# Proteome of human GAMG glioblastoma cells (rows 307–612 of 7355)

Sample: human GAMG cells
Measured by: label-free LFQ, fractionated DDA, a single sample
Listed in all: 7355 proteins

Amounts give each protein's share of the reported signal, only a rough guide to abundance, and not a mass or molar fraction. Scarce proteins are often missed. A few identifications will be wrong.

| Rank | Gene | Description | Abundance (%) |
| --- | --- | --- | --- |
| 307 | B4DKR1 | MICOS complex subunit MIC60 | 0.06 |
| 308 | CAD | Multifunctional protein CAD | 0.06 |
| 309 | EPRS1 | Bifunctional glutamate/proline--tRNA ligase | 0.06 |
| 310 | RPS14 | Small ribosomal subunit protein uS11 | 0.059 |
| 311 | PSMA6 | Proteasome subunit alpha type-6 | 0.059 |
| 312 | DDX1 | ATP-dependent RNA helicase DDX1 | 0.059 |
| 313 | RPL18A | Large ribosomal subunit protein eL20 | 0.059 |
| 314 | FKBP4 | Peptidyl-prolyl cis-trans isomerase FKBP4 | 0.059 |
| 315 | SMS | Spermine synthase | 0.058 |
| 316 | PHB2 | Prohibitin-2 | 0.058 |
| 317 | SLC3A2 | Amino acid transporter heavy chain SLC3A2 | 0.058 |
| 318 | EZR | Ezrin | 0.058 |
| 319 | HSPE1 | 10 kDa heat shock protein, mitochondrial | 0.058 |
| 320 | EIF2S2 | Eukaryotic translation initiation factor 2 subunit 2 | 0.058 |
| 321 | PGD | 6-phosphogluconate dehydrogenase, decarboxylating | 0.058 |
| 322 | PSMD3 | 26S proteasome non-ATPase regulatory subunit 3 | 0.058 |
| 323 | TBCA | Tubulin-specific chaperone A | 0.058 |
| 324 | CSDE1 | Cold shock domain-containing protein E1 | 0.057 |
| 325 | EIF3C/EIF3CL | Eukaryotic translation initiation factor 3 subunit C | 0.057 |
| 326 | TMSB10 | Thymosin beta-10 | 0.057 |
| 327 | FSCN1 | Fascin | 0.057 |
| 328 | OLA1 | Obg-like ATPase 1 | 0.057 |
| 329 | EIF4H | Eukaryotic translation initiation factor 4H | 0.057 |
| 330 | KRT18 | Keratin, type I cytoskeletal 18 | 0.057 |
| 331 | QARS1 | Glutamine--tRNA ligase | 0.056 |
| 332 | ATP2A2 | Sarcoplasmic/endoplasmic reticulum calcium ATPase 2 | 0.056 |
| 333 | LRRC59 | Leucine-rich repeat-containing protein 59 | 0.056 |
| 334 | CALD1 | Caldesmon 1 | 0.056 |
| 335 | GART | Trifunctional purine biosynthetic protein adenosine-3 | 0.056 |
| 336 | PSME1 | Proteasome activator complex subunit 1 | 0.055 |
| 337 | KTN1 | Kinectin | 0.055 |
| 338 | MAT2A | S-adenosylmethionine synthase isoform type-2 | 0.055 |
| 339 | SF3B3 | Splicing factor 3B subunit 3 | 0.055 |
| 340 | RPS7 | Small ribosomal subunit protein eS7 | 0.055 |
| 341 | RBBP7 | Histone-binding protein RBBP7 | 0.055 |
| 342 | DDX21 | Nucleolar RNA helicase 2 | 0.055 |
| 343 | PSMC1 | 26S proteasome regulatory subunit 4 | 0.054 |
| 344 | ITGB1 | Integrin beta-1 | 0.054 |
| 345 | PARP1 | Poly [ADP-ribose] polymerase 1 | 0.054 |
| 346 | NAMPT | Nicotinamide phosphoribosyltransferase | 0.054 |
| 347 | SSB | Lupus La protein | 0.054 |
| 348 | ESYT1 | Extended synaptotagmin-1 | 0.053 |
| 349 | KIF5B | Kinesin-1 heavy chain | 0.053 |
| 350 | CBR1 | Carbonyl reductase [NADPH] 1 | 0.053 |
| 351 | MDH1 | Malate dehydrogenase, cytoplasmic | 0.053 |
| 352 | PDLIM1 | PDZ and LIM domain protein 1 | 0.053 |
| 353 | CKAP5 | Cytoskeleton-associated protein 5 | 0.053 |
| 354 | SRSF1 | Serine/arginine-rich splicing factor 1 | 0.052 |
| 355 | IARS1 | Isoleucine--tRNA ligase, cytoplasmic | 0.052 |
| 356 | RPS13 | Small ribosomal subunit protein uS15 | 0.052 |
| 357 | STRAP | Serine-threonine kinase receptor-associated protein | 0.052 |
| 358 | RPS19 | Small ribosomal subunit protein eS19 | 0.052 |
| 359 | RUVBL2 | RuvB-like 2 | 0.052 |
| 360 | RPL31 | Large ribosomal subunit protein eL31 | 0.052 |
| 361 | MCM2 | DNA replication licensing factor MCM2 | 0.052 |
| 362 | COPB1 | Coatomer subunit beta | 0.052 |
| 363 | SF3B1 | Splicing factor 3B subunit 1 | 0.051 |
| 364 | LMNB2 | Lamin-B2 | 0.051 |
| 365 | CYB5R3 | NADH-cytochrome b5 reductase 3 | 0.051 |
| 366 | GSTO1 | Glutathione S-transferase omega-1 | 0.051 |
| 367 | GOT2 | Aspartate aminotransferase, mitochondrial | 0.051 |
| 368 | H2BC3 | Histone H2B type 1-B | 0.051 |
| 369 | FH | Fumarate hydratase, mitochondrial | 0.051 |
| 370 | B4E0X8 | Far upstream element-binding protein 1 | 0.051 |
| 371 | USP5 | Ubiquitin carboxyl-terminal hydrolase 5 | 0.05 |
| 372 | SF3A1 | Splicing factor 3A subunit 1 | 0.05 |
| 373 | B2M | Beta-2-microglobulin | 0.05 |
| 374 | PSMC5 | 26S proteasome regulatory subunit 8 | 0.05 |
| 375 | DDOST | Dolichyl-diphosphooligosaccharide--protein glycosyltransferase 48 kDa subunit | 0.05 |
| 376 | MACROH2A1 | Core histone macro-H2A.1 | 0.05 |
| 377 | ZYX | Zyxin | 0.05 |
| 378 | CAST | Calpastatin | 0.049 |
| 379 | PEBP1 | Phosphatidylethanolamine-binding protein 1 | 0.049 |
| 380 | SMC4 | Structural maintenance of chromosomes protein 4 | 0.049 |
| 381 | TPR | Nucleoprotein TPR | 0.049 |
| 382 | SFN | 14-3-3 protein sigma | 0.049 |
| 383 | UBR4 | E3 ubiquitin-protein ligase UBR4 | 0.049 |
| 384 | VDAC2 | Non-selective voltage-gated ion channel VDAC2 | 0.049 |
| 385 | TGM2 | Protein-glutamine gamma-glutamyltransferase 2 | 0.048 |
| 386 | EFHD2 | EF-hand domain-containing protein D2 | 0.048 |
| 387 | HADHA | Trifunctional enzyme subunit alpha, mitochondrial | 0.048 |
| 388 | NIBAN2 | Protein Niban 2 | 0.048 |
| 389 | CUL4B | Cullin-4B | 0.048 |
| 390 | PSMD13 | 26S proteasome non-ATPase regulatory subunit 13 | 0.048 |
| 391 | RPL29 | Large ribosomal subunit protein eL29 | 0.048 |
| 392 | CTSD | Cathepsin D | 0.048 |
| 393 | ACAT2 | Acetyl-CoA acetyltransferase, cytosolic | 0.048 |
| 394 | EGFR | Epidermal growth factor receptor | 0.048 |
| 395 | HMGCS1 | Hydroxymethylglutaryl-CoA synthase, cytoplasmic | 0.048 |
| 396 | TNPO1 | Transportin-1 | 0.048 |
| 397 | FARSB | Phenylalanine--tRNA ligase beta subunit | 0.047 |
| 398 | HNRNPA3 | Heterogeneous nuclear ribonucleoprotein A3 | 0.047 |
| 399 | CS | Citrate synthase, mitochondrial | 0.047 |
| 400 | CNN3 | Calponin-3 | 0.047 |
| 401 | XPO1 | Exportin-1 | 0.047 |
| 402 | CLIC4 | Chloride intracellular channel protein 4 | 0.047 |
| 403 | LASP1 | LIM and SH3 domain protein 1 | 0.047 |
| 404 | VPS35 | Vacuolar protein sorting-associated protein 35 | 0.047 |
| 405 | YWHAG | 14-3-3 protein gamma | 0.047 |
| 406 | LGALS3 | Galectin-3 | 0.047 |
| 407 | EHD2 | EH domain-containing protein 2 | 0.047 |
| 408 | RPL9 | Large ribosomal subunit protein uL6 | 0.047 |
| 409 | RHOA | Transforming protein RhoA | 0.047 |
| 410 | CORO1C | Coronin-1C | 0.046 |
| 411 | APEX1 | DNA repair nuclease/redox regulator APEX1 | 0.046 |
| 412 | BAG3 | BAG family molecular chaperone regulator 3 | 0.046 |
| 413 | MYL6B | Myosin light chain 6B | 0.046 |
| 414 | EIF3I | Eukaryotic translation initiation factor 3 subunit I | 0.045 |
| 415 | EIF6 | Eukaryotic translation initiation factor 6 | 0.045 |
| 416 | MCM4 | DNA replication licensing factor MCM4 | 0.045 |
| 417 | SRI | Sorcin | 0.045 |
| 418 | PGM1 | Phosphoglucomutase-1 | 0.045 |
| 419 | AP1B1 | AP-1 complex subunit beta-1 | 0.045 |
| 420 | COPB2 | Coatomer subunit beta' | 0.045 |
| 421 | RAB1B | Ras-related protein Rab-1B | 0.045 |
| 422 | TOP1 | DNA topoisomerase 1 | 0.045 |
| 423 | EIF3L | Eukaryotic translation initiation factor 3 subunit L | 0.045 |
| 424 | RPS5 | Small ribosomal subunit protein uS7 | 0.045 |
| 425 | DCTN1 | Dynactin subunit 1 | 0.045 |
| 426 | PSMD6 | 26S proteasome non-ATPase regulatory subunit 6 | 0.044 |
| 427 | TJP1 | Tight junction protein 1 | 0.044 |
| 428 | NUMA1 |  | 0.044 |
| 429 | SH3BGRL3 | SH3 domain-binding glutamic acid-rich-like protein 3 | 0.044 |
| 430 | SRSF3 | Serine/arginine-rich splicing factor 3 | 0.044 |
| 431 | MARS1 | Methionine--tRNA ligase, cytoplasmic | 0.044 |
| 432 | RAB7A | Ras-related protein Rab-7a | 0.044 |
| 433 | Q53FT8 | Proteasome subunit beta type | 0.044 |
| 434 | MCM5 | DNA replication licensing factor MCM5 | 0.044 |
| 435 | EIF4G2 | Eukaryotic translation initiation factor 4 gamma 2 | 0.044 |
| 436 | MKI67 | Proliferation marker protein Ki-67 | 0.044 |
| 437 | EIF5B | Eukaryotic translation initiation factor 5B | 0.044 |
| 438 | PRKAR1A | cAMP-dependent protein kinase type I-alpha regulatory subunit | 0.044 |
| 439 | ARF4 | ADP-ribosylation factor 4 | 0.044 |
| 440 | HARS1 | Histidine--tRNA ligase, cytoplasmic | 0.043 |
| 441 | RANBP2 | E3 SUMO-protein ligase RanBP2 | 0.043 |
| 442 | ETF1 | Eukaryotic peptide chain release factor subunit 1 | 0.043 |
| 443 | KARS1 | Lysine--tRNA ligase | 0.043 |
| 444 | IPO7 | Importin-7 | 0.043 |
| 445 | CACYBP | Calcyclin-binding protein | 0.043 |
| 446 | RNH1 | Ribonuclease inhibitor | 0.043 |
| 447 | RPL34 | Large ribosomal subunit protein eL34 | 0.043 |
| 448 | RBMX | RNA-binding motif protein, X chromosome | 0.042 |
| 449 | MCM7 | DNA replication licensing factor MCM7 | 0.042 |
| 450 | PTBP1 | Polypyrimidine tract-binding protein 1 | 0.042 |
| 451 | ITGA3 | Integrin alpha-3 | 0.042 |
| 452 | GFPT2 | Glutamine--fructose-6-phosphate aminotransferase [isomerizing] 2 | 0.042 |
| 453 | RAD23B | UV excision repair protein RAD23 homolog B | 0.042 |
| 454 | NACA | Nascent polypeptide-associated complex subunit alpha, muscle-specific form | 0.042 |
| 455 | RPN2 | Dolichyl-diphosphooligosaccharide--protein glycosyltransferase subunit 2 | 0.042 |
| 456 | OTUB1 | Ubiquitin thioesterase OTUB1 | 0.042 |
| 457 | H2AZ2/H2AZ1 | Histone H2A.V | 0.041 |
| 458 | RBM14 | RNA-binding protein 14 | 0.041 |
| 459 | IPO5 | Importin-5 | 0.041 |
| 460 | HNRNPUL2 | Heterogeneous nuclear ribonucleoprotein U-like protein 2 | 0.041 |
| 461 | HNRNPA0 | Heterogeneous nuclear ribonucleoprotein A0 | 0.041 |
| 462 | S100A10 | Protein S100-A10 | 0.041 |
| 463 | ELOB | Elongin-B | 0.041 |
| 464 | COPG1 | Coatomer subunit gamma-1 | 0.041 |
| 465 | USP9X | Ubiquitin carboxyl-terminal hydrolase 9X | 0.041 |
| 466 | SHMT2 | Serine hydroxymethyltransferase, mitochondrial | 0.041 |
| 467 | JPT1 | Jupiter microtubule associated homolog 1 | 0.041 |
| 468 | PAK2 | Serine/threonine-protein kinase PAK 2 | 0.041 |
| 469 | GMPS | GMP synthase [glutamine-hydrolyzing] | 0.041 |
| 470 | ERP44 | Endoplasmic reticulum resident protein 44 | 0.041 |
| 471 | SNRNP70 | U1 small nuclear ribonucleoprotein 70 kDa | 0.041 |
| 472 | USP14 | Ubiquitin carboxyl-terminal hydrolase 14 | 0.041 |
| 473 | MYH10 | Myosin-10 | 0.04 |
| 474 | NARS1 | Asparagine--tRNA ligase, cytoplasmic | 0.04 |
| 475 | EEA1 | Early endosome antigen 1 | 0.04 |
| 476 | SF3B2 | Splicing factor 3B subunit 2 | 0.04 |
| 477 | NOP56 | Nucleolar protein 56 | 0.04 |
| 478 | RANBP1 | Ran-specific GTPase-activating protein | 0.04 |
| 479 | BANF1 | Barrier-to-autointegration factor | 0.04 |
| 480 | MYO1C | Unconventional myosin-Ic | 0.04 |
| 481 | SEPTIN7 | Septin-7 | 0.04 |
| 482 | EIF4B | Eukaryotic translation initiation factor 4B | 0.04 |
| 483 | A0A384N6B9 | Epididymis secretory sperm binding protein | 0.04 |
| 484 | ACO2 | Aconitate hydratase, mitochondrial | 0.04 |
| 485 | PSMA3 | Proteasome subunit alpha type-3 | 0.04 |
| 486 | DTYMK | Thymidylate kinase | 0.04 |
| 487 | BLVRA | Biliverdin reductase A | 0.04 |
| 488 | UPF1 | Regulator of nonsense transcripts 1 | 0.04 |
| 489 | GLUD1 | Glutamate dehydrogenase 1, mitochondrial | 0.039 |
| 490 | HSD17B4 | Peroxisomal multifunctional enzyme type 2 | 0.039 |
| 491 | CDC42 | Cell division control protein 42 homolog | 0.039 |
| 492 | DBI | Acyl-CoA-binding protein | 0.039 |
| 493 | EEF1B2 | Elongation factor 1-beta | 0.039 |
| 494 | HSPA6/HSPA7 | Heat shock 70 kDa protein 6 | 0.039 |
| 495 | SPAG9 | C-Jun-amino-terminal kinase-interacting protein 4 | 0.039 |
| 496 | SEPTIN2 | Septin-2 | 0.039 |
| 497 | TPD52L2 | Tumor protein D54 | 0.039 |
| 498 | CAPZA1 | F-actin-capping protein subunit alpha-1 | 0.039 |
| 499 | RPS21 | Small ribosomal subunit protein eS21 | 0.039 |
| 500 | RPS27 | Small ribosomal subunit protein eS27 | 0.039 |
| 501 | CTPS1 | CTP synthase 1 | 0.039 |
| 502 | FXR1 | RNA-binding protein FXR1 | 0.038 |
| 503 | HK1 | Hexokinase-1 | 0.038 |
| 504 | TXNDC5 | Thioredoxin domain-containing protein 5 | 0.038 |
| 505 | PRDX3 | Thioredoxin-dependent peroxide reductase, mitochondrial | 0.038 |
| 506 | RPL35A | Large ribosomal subunit protein eL33 | 0.038 |
| 507 | CCAR2 | Cell cycle and apoptosis regulator protein 2 | 0.038 |
| 508 | ELOC | Elongin-C | 0.038 |
| 509 | LAP3 | Cytosol aminopeptidase | 0.038 |
| 510 | TMPO | Lamina-associated polypeptide 2, isoform alpha | 0.038 |
| 511 | ANP32A | Acidic leucine-rich nuclear phosphoprotein 32 family member A | 0.038 |
| 512 | EPHA2 | Ephrin type-A receptor 2 | 0.038 |
| 513 | IGF2R | Cation-independent mannose-6-phosphate receptor | 0.038 |
| 514 | THRAP3 | Thyroid hormone receptor-associated protein 3 | 0.038 |
| 515 | SMC2 | Structural maintenance of chromosomes protein 2 | 0.038 |
| 516 | PAICS | Bifunctional phosphoribosylaminoimidazole carboxylase/phosphoribosylaminoimidazole succinocarboxamide synthetase | 0.038 |
| 517 | UQCRC1 | Cytochrome b-c1 complex subunit 1, mitochondrial | 0.038 |
| 518 | DUT | Deoxyuridine 5'-triphosphate nucleotidohydrolase, mitochondrial | 0.038 |
| 519 | HPCAL1 | Hippocalcin-like protein 1 | 0.037 |
| 520 | PYGL | Glycogen phosphorylase, liver form | 0.037 |
| 521 | TUBB3 | Tubulin beta-3 chain | 0.037 |
| 522 | TUBB2B | Tubulin beta-2B chain | 0.037 |
| 523 | RTCB | RNA-splicing ligase RtcB homolog | 0.037 |
| 524 | SQSTM1 | Sequestosome-1 | 0.037 |
| 525 | C1QBP | Complement component 1 Q subcomponent-binding protein, mitochondrial | 0.037 |
| 526 | B2RDE8 | cDNA, FLJ96580, highly similar to Homo sapiens hepatoma-derived growth factor (high-mobility group protein 1-like) (HDGF), mRNA | 0.037 |
| 527 | RPS10-NUDT3 | Small ribosomal subunit protein eS10 | 0.037 |
| 528 | DCTN2 | Dynactin subunit 2 | 0.037 |
| 529 | SRSF7 | Serine/arginine-rich splicing factor 7 | 0.037 |
| 530 | HADHB | Trifunctional enzyme subunit beta, mitochondrial | 0.037 |
| 531 | ACTR2 | Actin-related protein 2 | 0.037 |
| 532 | DIAPH1 | Protein diaphanous homolog 1 | 0.037 |
| 533 | RPL22 | Large ribosomal subunit protein eL22 | 0.036 |
| 534 | CBX3 | Chromobox protein homolog 3 | 0.036 |
| 535 | MAPK1 | Mitogen-activated protein kinase 1 | 0.036 |
| 536 | IDH2 | Isocitrate dehydrogenase [NADP], mitochondrial | 0.036 |
| 537 | SLC25A6 | ADP/ATP translocase 3 | 0.036 |
| 538 | NT5E | 5'-nucleotidase | 0.036 |
| 539 | GLO1 | Lactoylglutathione lyase | 0.036 |
| 540 | ACAT1 | Acetyl-CoA acetyltransferase, mitochondrial | 0.036 |
| 541 | TECR | Very-long-chain enoyl-CoA reductase | 0.036 |
| 542 | VAT1 | Synaptic vesicle membrane protein VAT-1 homolog | 0.036 |
| 543 | RPL13A | Large ribosomal subunit protein uL13 | 0.036 |
| 544 | DLD | Dihydrolipoyl dehydrogenase, mitochondrial | 0.036 |
| 545 | IDH1 | Isocitrate dehydrogenase [NADP] cytoplasmic | 0.036 |
| 546 | PRPF19 | Pre-mRNA-processing factor 19 | 0.036 |
| 547 | VAPA | Vesicle-associated membrane protein-associated protein A | 0.036 |
| 548 | FBL | rRNA 2'-O-methyltransferase fibrillarin | 0.035 |
| 549 | GLRX3 | Glutaredoxin-3 | 0.035 |
| 550 | RPS26 | Small ribosomal subunit protein eS26 | 0.035 |
| 551 | UQCRC2 | Cytochrome b-c1 complex subunit 2, mitochondrial | 0.035 |
| 552 | HNRNPAB | Heterogeneous nuclear ribonucleoprotein A/B | 0.035 |
| 553 | DEK | Protein DEK | 0.035 |
| 554 | GFPT1 | Glutamine--fructose-6-phosphate aminotransferase [isomerizing] 1 | 0.035 |
| 555 | TCOF1 | Treacle protein | 0.035 |
| 556 | RPL24 | Large ribosomal subunit protein eL24 | 0.035 |
| 557 | LARS1 | Leucine--tRNA ligase, cytoplasmic | 0.035 |
| 558 | SRRT | Serrate RNA effector molecule homolog | 0.035 |
| 559 | RPL32 | Large ribosomal subunit protein eL32 | 0.035 |
| 560 | RPL28 | Large ribosomal subunit protein eL28 | 0.035 |
| 561 | LRRFIP1 | Leucine rich repeat (In FLII) interacting protein 1, isoform CRA_c | 0.035 |
| 562 | SMC3 | Structural maintenance of chromosomes protein 3 | 0.035 |
| 563 | DNM1L | Dynamin-1-like protein | 0.034 |
| 564 | APMAP | Adipocyte plasma membrane-associated protein | 0.034 |
| 565 | GOT1 | Aspartate aminotransferase, cytoplasmic | 0.034 |
| 566 | POR | NADPH--cytochrome P450 reductase | 0.034 |
| 567 | RANGAP1 | Ran GTPase-activating protein 1 | 0.034 |
| 568 | SMC1A | Structural maintenance of chromosomes protein 1A | 0.034 |
| 569 | GSR | Glutathione reductase, mitochondrial | 0.034 |
| 570 | LETM1 | Mitochondrial proton/calcium exchanger protein | 0.034 |
| 571 | NAA15 | N-alpha-acetyltransferase 15, NatA auxiliary subunit | 0.034 |
| 572 | MIF | Macrophage migration inhibitory factor | 0.034 |
| 573 | AARS1 | Alanine--tRNA ligase, cytoplasmic | 0.034 |
| 574 | B2RCM3 | Calpain-2 catalytic subunit | 0.034 |
| 575 | TOP2A | DNA topoisomerase 2-alpha | 0.034 |
| 576 | RPS28 | Small ribosomal subunit protein eS28 | 0.034 |
| 577 | SRSF6 | Serine/arginine-rich splicing factor 6 | 0.033 |
| 578 | ALDH18A1 | Delta-1-pyrroline-5-carboxylate synthase | 0.033 |
| 579 | ESD | S-formylglutathione hydrolase | 0.033 |
| 580 | ABCE1 | ATP-binding cassette sub-family E member 1 | 0.033 |
| 581 | ATP1B3 | Sodium/potassium-transporting ATPase subunit beta-3 | 0.033 |
| 582 | ST13/ST13P5 | Hsc70-interacting protein | 0.033 |
| 583 | FEN1 | Flap endonuclease 1 | 0.033 |
| 584 | PSMD7 | 26S proteasome non-ATPase regulatory subunit 7 | 0.033 |
| 585 | SUPT16H | FACT complex subunit SPT16 | 0.033 |
| 586 | PSAP | Prosaposin | 0.033 |
| 587 | HNRNPDL | Heterogeneous nuclear ribonucleoprotein D-like | 0.033 |
| 588 | PEDS1-UBE2V1 | HCG2044781 | 0.033 |
| 589 | EIF3F | Eukaryotic translation initiation factor 3 subunit F | 0.033 |
| 590 | ALYREF | THO complex subunit 4 | 0.033 |
| 591 | COTL1 | Coactosin-like protein | 0.032 |
| 592 | SSBP1 | Single-stranded DNA-binding protein, mitochondrial | 0.032 |
| 593 | CYFIP1 | Cytoplasmic FMR1-interacting protein 1 | 0.032 |
| 594 | NCEH1 | Neutral cholesterol ester hydrolase 1 | 0.032 |
| 595 | FKBP3 | Peptidyl-prolyl cis-trans isomerase FKBP3 | 0.032 |
| 596 | ATL3 | Atlastin-3 | 0.032 |
| 597 | DDX46 | Probable ATP-dependent RNA helicase DDX46 | 0.032 |
| 598 | ELAVL1 | ELAV-like protein 1 | 0.032 |
| 599 | PSMC6 | 26S proteasome regulatory subunit 10B | 0.032 |
| 600 | EIF3G | Eukaryotic translation initiation factor 3 subunit G | 0.032 |
| 601 | ALDH1A3 | Retinaldehyde dehydrogenase 3 | 0.032 |
| 602 | KRT14 | Keratin, type I cytoskeletal 14 | 0.032 |
| 603 | SARS1 | Serine--tRNA ligase, cytoplasmic | 0.032 |
| 604 | PRMT1 | Protein arginine N-methyltransferase 1 | 0.032 |
| 605 | GDI1 | Rab GDP dissociation inhibitor alpha | 0.032 |
| 606 | SLC35F3 | Solute carrier family 35 member F3 | 0.032 |
| 607 | ATP6V1A | V-type proton ATPase catalytic subunit A | 0.032 |
| 608 | CTNNA1 | Catenin alpha-1 | 0.032 |
| 609 | SCRN1 | Secernin-1 | 0.032 |
| 610 | NSF | Vesicle-fusing ATPase | 0.032 |
| 611 | RSL1D1 | Ribosomal L1 domain-containing protein 1 | 0.032 |
| 612 | ACTR1A | Alpha-centractin | 0.032 |